**PC 17:0_16:0**

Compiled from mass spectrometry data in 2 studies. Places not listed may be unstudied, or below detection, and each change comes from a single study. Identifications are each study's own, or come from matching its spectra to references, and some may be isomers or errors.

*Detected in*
U2OS cells (Homo sapiens) | 1 study
liver (Mus musculus) | 1 study
brain (Mus musculus) | 1 study